# Proteome of a cultured rat astrocyte cell line (rows 1–261 of 783)

Rat astrocytes from a commercial cell line were grown on their own in RPMI-1640 medium with fetal bovine serum, harvested at confluence, and their whole-cell proteins digested and measured by label-free LC-MS/MS. Astrocytes are the main supporting glial cells of the brain, and in this study they serve as the normal counterpart to rat C6 glioma cells.

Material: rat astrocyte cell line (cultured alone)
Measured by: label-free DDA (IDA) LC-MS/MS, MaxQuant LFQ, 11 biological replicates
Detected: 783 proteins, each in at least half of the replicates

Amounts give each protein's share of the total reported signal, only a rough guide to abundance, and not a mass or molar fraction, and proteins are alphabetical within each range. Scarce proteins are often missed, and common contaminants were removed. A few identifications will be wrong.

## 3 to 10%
Actg1, Actin, cytoplasmic 2 [P63259]
Vim, Vimentin [P31000]

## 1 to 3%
Actn4, Alpha-actinin-4 [Q9QXQ0]
Ahnak, AHNAK nucleoprotein [A0A0G2JUA5]
Anxa1, Annexin A1 [P07150]
Anxa2, Annexin A2 [Q07936]
Eef1a1, Elongation factor 1-alpha 1 [P62630]
Eno1, Alpha-enolase [P04764]
Flna, Filamin A [C0JPT7]
Flnb, Filamin B [D4A8D5]
Gapdh, Glyceraldehyde-3-phosphate dehydrogenase [P04797]
H2aj, Histone H2A.J [A9UMV8]
Hist1h2bl, Histone H2B type 1 [Q00715]
Ldha, L-lactate dehydrogenase A chain [P04642]
Myh9, Myosin heavy chain 9-like 1 [G3V6P7]
Pkm, Pyruvate kinase PKM [P11980]
Ppia, Peptidyl-prolyl cis-trans isomerase A [P10111]
S100a4, Protein S100-A4 [P05942]
Tuba1b, Tubulin alpha-1B chain [Q6P9V9]
Tubb4b, Tubulin beta-4B chain [Q6P9T8]

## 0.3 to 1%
Actc1, Actin, alpha cardiac muscle 1 [P68035]
Actn1, Alpha-actinin-1 [Q9Z1P2]
Aldoa, Fructose-bisphosphate aldolase A [P05065]
Anxa5, Annexin A5 [P14668]
Anxa6, Annexin A6 [P48037]
Atp5f1a, ATP synthase F(1) complex subunit alpha, mitochondrial [P15999]
Atp5f1b, ATP synthase F(1) complex catalytic subunit beta, mitochondrial [P10719]
Cfl1, Cofilin-1 [P45592]
Cltc, Clathrin heavy chain 1 [P11442]
Dpysl2, Dihydropyrimidinase-related protein 2 [P47942]
Eef2, Elongation factor 2 [P05197]
Gda, Guanine deaminase [Q9WTT6]
Gstp1, Glutathione S-transferase P [P04906]
H4c2, Histone H4 [P62804]
Hsp90ab1, Heat shock protein HSP 90-beta [P34058]
Hsp90b1, Endoplasmin [Q66HD0]
Hspa5, Endoplasmic reticulum chaperone BiP [P06761]
Hspa8, Heat shock cognate 71 kDa protein [P63018]
Lgals1, Galectin-1 [P11762]
Lmna, Prelamin-A/C [P48679]
Mdh2, Malate dehydrogenase, mitochondrial [P04636]
Myl6, Myosin light polypeptide 6 [Q64119]
Nme2, Nucleoside diphosphate kinase B [P19804]
P4hb, Protein disulfide-isomerase [P04785]
Pdia3, Protein disulfide-isomerase A3 [P11598]
Pfn1, Profilin-1 [P62963]
Pgam1, Phosphoglycerate mutase 1 [P25113]
Pgk1, Phosphoglycerate kinase 1 [P16617]
Plec, Plectin [P30427]
Pls3, Plastin-3 [Q63598]
Prdx5, Peroxiredoxin-5, mitochondrial [Q9R063]
Serpinh1, Serine (Or cysteine) proteinase inhibitor, clade H, member 1, isoform CRA_b [Q5RJR9]
Sptan1, Spectrin alpha chain, non-erythrocytic 1 [Q6IRK8]
Tagln, Transgelin [P31232]
Tagln2, Transgelin-2 [Q5XFX0]
Tln1, RCG55135, isoform CRA_b [G3V852]
Tpi1, Triosephosphate isomerase [P48500]
Tpm4, Tropomyosin alpha-4 chain [P09495]
Tubb5, Tubulin beta-5 chain [P69897]
Vcp, Transitional endoplasmic reticulum ATPase [P46462]
Ywhaz, 14-3-3 protein zeta/delta [P63102]

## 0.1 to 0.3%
Actbl2, Actin, beta-like 2 [D3ZRN3]
Actr3, Actin-related protein 3 [Q4V7C7]
Aldh2, Aldehyde dehydrogenase, mitochondrial [P11884]
Aprt, Adenine phosphoribosyltransferase [P36972]
Arf1, ADP-ribosylation factor 1 [P84079]
Arhgdia, Rho GDP-dissociation inhibitor 1 [Q5XI73]
Atp5po, ATP synthase peripheral stalk subunit OSCP, mitochondrial [Q06647]
Cald1, Non-muscle caldesmon [Q62736]
Calm3/Calm2/Calm1, Calmodulin-3 [P0DP31]
Calr, Calreticulin [P18418]
Calu, Calumenin [O35783]
Canx, Calnexin [P35565]
Cap1, Adenylyl cyclase-associated protein 1 [Q08163]
Capg, Macrophage-capping protein [Q6AYC4]
Cavin1, Caveolae-associated protein 1 [P85125]
Cct2, T-complex protein 1 subunit beta [Q5XIM9]
Cd9, CD9 antigen [P40241]
Clic1, Chloride intracellular channel protein 1 [Q6MG61]
Clic4, Chloride intracellular channel protein 4 [Q9Z0W7]
Cnn2, Calponin [D3ZRX9]
Cnn3, Calponin-3 [P37397]
Cse1l, Chromosome segregation 1-like [D3ZPR0]
Cyb5r3, NADH-cytochrome b5 reductase 3 [P20070]
Dstn, Destrin [Q7M0E3]
Dync1h1, Cytoplasmic dynein 1 heavy chain 1 [M0R9X8]
Eef1g, Elongation factor 1-gamma [Q68FR6]
Eif5a, Eukaryotic translation initiation factor 5A-1 [Q3T1J1]
Gdi2, Rab GDP dissociation inhibitor beta [P50399]
Glud1, Glutamate dehydrogenase 1, mitochondrial [P10860]
Gpi, Glucose-6-phosphate isomerase [Q6P6V0]
Hadha, Trifunctional enzyme subunit alpha, mitochondrial [Q64428]
Hist2h3c2, Histone H3 [D3ZJ08]
Hnrnpa2b1, Heterogeneous nuclear ribonucleoproteins A2/B1 [A7VJC2]
Hnrnpa3, Heterogeneous nuclear ribonucleoprotein A3 [Q6URK4]
Hnrnpk, Heterogeneous nuclear ribonucleoprotein K [P61980]
Hsp90aa1, Heat shock protein HSP 90-alpha [P82995]
Hspa9, Stress-70 protein, mitochondrial [P48721]
Hspd1, 60 kDa heat shock protein, mitochondrial [P63039]
Icam1, Intercellular adhesion molecule 1 [Q00238]
Ipo5, Importin 5 [D4A781]
Iqgap1, IQ motif containing GTPase activating protein 1 (Predicted), isoform CRA_b [G3V7Q7]
Itgb1, Integrin beta-1 [P49134]
Kpnb1, Importin subunit beta-1 [P52296]
Lrrc59, Leucine-rich repeat-containing protein 59 [Q5RJR8]
Mdh1, Malate dehydrogenase, cytoplasmic [O88989]
Mif, Macrophage migration inhibitory factor [P30904]
Msn, Moesin [O35763]
Myh10, Myosin-10 [Q9JLT0]
Myo1c, Unconventional myosin-Ic [Q63355]
Myof, Myoferlin [D4ACN7]
Ncam1, Neural cell adhesion molecule 1 [P13596]
Nt5e, 5'-nucleotidase [P21588]
P4ha1, Prolyl 4-hydroxylase subunit alpha-1 [P54001]
Pdia6, Protein disulfide-isomerase A6 [Q63081]
Pea15, Astrocytic phosphoprotein PEA-15 [Q5U318]
Pebp1, Phosphatidylethanolamine-binding protein 1 [P31044]
Pgd, 6-phosphogluconate dehydrogenase, decarboxylating [P85968]
Plod2, Procollagen-lysine,2-oxoglutarate 5-dioxygenase 2 [D3ZQR7]
Pnp, Purine nucleoside phosphorylase [P85973]
Ppib, Peptidyl-prolyl cis-trans isomerase B [P24368]
Ppp2r1a, Protein phosphatase 2 (Formerly 2A), regulatory subunit A (PR 65), alpha isoform, isoform CRA_a [Q5XI34]
Prdx1, Peroxiredoxin-1 [Q63716]
Prdx2, Peroxiredoxin-2 [P35704]
Prdx6, Peroxiredoxin-6 [O35244]
Psap, Prosaposin [P10960]
Rhoa, Transforming protein RhoA [P61589]
Rlc-a, Myosin regulatory light chain RLC-A [P13832]
Rnh1, Ribonuclease inhibitor [P29315]
Rpl4, Large ribosomal subunit protein uL4 [P50878]
Rplp0, Large ribosomal subunit protein uL10 [P19945]
Rplp1, Large ribosomal subunit protein P1 [P19944]
Rplp2, Large ribosomal subunit protein P2 [P02401]
Rpn2, Dolichyl-diphosphooligosaccharide--protein glycosyltransferase subunit 2 [P25235]
Rps12, Small ribosomal subunit protein eS12 [P63324]
Rps13, Small ribosomal subunit protein uS15 [P62278]
Rps5, Small ribosomal subunit protein uS7 [P24050]
Rps7, Small ribosomal subunit protein eS7 [P62083]
Rpsa, Small ribosomal subunit protein uS2 [P38983]
S100a10, Protein S100-A10 [P05943]
S100a11, Protein S100-A11 [Q6B345]
S100a6, Protein S100-A6 [P05964]
Serpinb6a, Serine (Or cysteine) peptidase inhibitor, clade B, member 6a [Q6P9U0]
Slc25a4, ADP/ATP translocase 1 [Q05962]
Sptbn1, Spectrin beta chain [G3V6S0]
Sqor, Sqrdl protein [B0BMT9]
Tmsb4x, Thymosin beta-4 [P62329]
Tpm3, Tropomyosin alpha-3 chain [Q63610]
Tuba1a/Tuba3a, Tubulin alpha-1A chain [P68370]
Txn, Thioredoxin [P11232]
Uba1, Ubiquitin-like modifier-activating enzyme 1 [Q5U300]
Ugdh, UDP-glucose 6-dehydrogenase [O70199]
Vat1, Synaptic vesicle membrane protein VAT-1 homolog [Q3MIE4]
Vcl, Vinculin [P85972]
Vdac1, Non-selective voltage-gated ion channel VDAC1 [Q9Z2L0]
Ywhae, 14-3-3 protein epsilon [P62260]
Ywhag, 14-3-3 protein gamma [P61983]
Ywhaq, 14-3-3 protein theta [P68255]

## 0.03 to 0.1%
Acat2, Acetyl-CoA acetyltransferase, cytosolic [Q5XI22]
Aco2, Aconitate hydratase, mitochondrial [Q9ER34]
Akr1a1, Aldo-keto reductase family 1 member A1 [P51635]
Anxa4, Annexin A4 [P55260]
Ap2a2, AP-2 complex subunit alpha-2 [P18484]
Ap2b1, AP-2 complex subunit beta [P62944]
Atic, Bifunctional purine biosynthesis protein ATIC [O35567]
Atp1a1, Sodium/potassium-transporting ATPase subunit alpha-1 [P06685]
Atp1b3, Sodium/potassium-transporting ATPase subunit beta-3 [Q63377]
Cand1, Cullin-associated NEDD8-dissociated protein 1 [P97536]
Capn2, Calpain-2 catalytic subunit [Q07009]
Capns1, Calpain small subunit 1 [Q64537]
Cav1, Caveolin-1 [P41350]
Cct3, T-complex protein 1 subunit gamma [Q6P502]
Cct5, T-complex protein 1 subunit epsilon [Q68FQ0]
Cct6a, Chaperonin containing Tcp1, subunit 6A (Zeta 1) [Q3MHS9]
Cdc42, Cell division control protein 42 homolog [Q8CFN2]
Ckap4, Cytoskeleton-associated protein 4 [D3ZH41]
Ckb, Creatine kinase B-type [P07335]
Col1a1, Collagen alpha-1(I) chain [P02454]
Comt, Catechol O-methyltransferase [P22734]
Copb1, Coatomer subunit beta [P23514]
Copg1, Coatomer subunit gamma-1 [Q4AEF8]
Cp, Ceruloplasmin [P13635]
Cryab, Alpha-crystallin B chain [P23928]
Csrp1, Cysteine and glycine-rich protein 1 [P47875]
Dbi, Acyl-CoA-binding protein [P11030]
Ddah1, N(G),N(G)-dimethylarginine dimethylaminohydrolase 1 [O08557]
Dld, Dihydrolipoyl dehydrogenase, mitochondrial [Q6P6R2]
Dpysl3, Dihydropyrimidinase-related protein 3 [Q62952]
Eef1b2, Elongation factor 1-beta [A6IPG1]
Eef1d, Elongation factor 1-delta [Q68FR9]
Ehd2, EH domain-containing protein 2 [Q4V8H8]
Eif4a1, Eukaryotic translation initiation factor 4A1 [Q6P3V8]
Eprs, Glutamyl-prolyl-tRNA synthetase [A0A0G2JZI2]
Etfa, Electron transfer flavoprotein subunit alpha, mitochondrial [P13803]
Got2, Aspartate aminotransferase, mitochondrial [P00507]
Gstm2, Glutathione S-transferase Mu 2 [P08010]
H2az1, Histone H2A.Z [P0C0S7]
Hint1, Adenosine 5'-monophosphoramidase HINT1 [P62959]
Hnrnpa1, Heterogeneous nuclear ribonucleoprotein A1 [P04256]
Hnrnpab, CArG-binding factor A [Q9QX80]
Hnrnph1, Heterogeneous nuclear ribonucleoprotein H [Q8VHV7]
Hnrnpu, Heterogeneous nuclear ribonucleoprotein U [Q6IMY8]
Hprt1, Hypoxanthine-guanine phosphoribosyltransferase [P27605]
Hspa4, Heat shock 70 kDa protein 4 [O88600]
Hspe1, 10 kDa heat shock protein, mitochondrial [P26772]
Hyou1, Hypoxia up-regulated protein 1 [Q63617]
Idh2, Isocitrate dehydrogenase [NADP], mitochondrial [P56574]
Il1f10, Interleukin-1 [D4A9I5]
Lamp2, Lysosome-associated membrane glycoprotein 2 [P17046]
Mt-co2, Cytochrome c oxidase subunit 2 [P00406]
Nap1l1, Nucleosome assembly protein 1-like 1 [Q9Z2G8]
Ncl, Nucleolin [P13383]
Niban2, Protein Niban 2 [B4F7E8]
Npm1, Nucleophosmin [P13084]
Pabpc1, Polyadenylate-binding protein 1 [Q9EPH8]
Park7, Parkinson disease protein 7 homolog [O88767]
Pdlim1, PDZ and LIM domain protein 1 [P52944]
Pgls, 6-phosphogluconolactonase [P85971]
Phb1, Prohibitin 1 [P67779]
Ppp1cb, Serine/threonine-protein phosphatase PP1-beta catalytic subunit [P62142]
Psme1, Proteasome activator complex subunit 1 [Q63797]
Ptbp1, Polypyrimidine tract-binding protein 1 [Q00438]
Ptges3, Prostaglandin E synthase 3 [P83868]
Rab1A, Ras-related protein Rab-1A [Q6NYB7]
Rab7a, Ras-related protein Rab-7a [P09527]
Rack1, Small ribosomal subunit protein RACK1 [P63245]
Rap1b, Ras-related protein Rap-1b [Q62636]
Rcn1, Reticulocalbin 1 [D3ZUB0]
Rpl10a, Large ribosomal subunit protein uL1 [P62907]
Rpl12, Large ribosomal subunit protein uL11 [P23358]
Rpl23, Large ribosomal subunit protein uL14 [P62832]
Rpl6, Large ribosomal subunit protein eL6 [P21533]
Rpl7, Large ribosomal subunit protein uL30 [P05426]
Rpn1, Dolichyl-diphosphooligosaccharide--protein glycosyltransferase subunit 1 [P07153]
Rps10, Small ribosomal subunit protein eS10 [P63326]
Rps18, Small ribosomal subunit protein uS13 [P62271]
Rps19, Small ribosomal subunit protein eS19 [P17074]
Rps2, Small ribosomal subunit protein uS5 [P27952]
Rps3, Small ribosomal subunit protein uS3 [P62909]
Rps3a, Small ribosomal subunit protein eS1 [P49242]
Rps4x, Small ribosomal subunit protein eS4 [P62703]
Rps8, Small ribosomal subunit protein eS8 [P62243]
Rps9, Small ribosomal subunit protein uS4 [P29314]
Septin2, Septin-2 [Q91Y81]
Septin7, Septin-7 [Q9WVC0]
Sfpq, Splicing factor proline and glutamine rich [A0A0G2K8K0]
Slc25a3, Solute carrier family 25 member 3 [P16036]
Slc25a5, ADP/ATP translocase 2 [Q09073]
Sod2, Superoxide dismutase [Mn], mitochondrial [P07895]
Syncrip, Heterogeneous nuclear ribonucleoprotein Q [Q7TP47]
Tkt, Transketolase [P50137]
Tmsb10, Thymosin beta-10 [P63312]
Tpm1, Tropomyosin alpha-1 chain [P04692]
Tpm2, Tropomyosin beta chain [P58775]
Tpt1, Translationally-controlled tumor protein [P63029]
Tubb2b, Tubulin beta-2B chain [Q3KRE8]
Tubb6, Tubulin beta chain [Q4QQV0]
Txndc5, Thioredoxin domain-containing protein 5 [D3ZZC1]
Vdac2, Non-selective voltage-gated ion channel VDAC2 [P81155]
Wdr1, WD repeat-containing protein 1 [Q5RKI0]
Ywhab, 14-3-3 protein beta/alpha [P35213]

Cytoskeletal proteins lead the list: cytoplasmic actin, vimentin, tubulins, filamins, plectin and alpha-actinins, together with AHNAK and annexins A1 and A2. Transgelin and the collagen chaperone Serpinh1 also rank high, a contractile, matrix-producing profile more typical of fibroblasts or smooth-muscle-like cells. The glial marker GFAP is not among the top-ranked proteins, so the culture may be less astrocytic than its name suggests.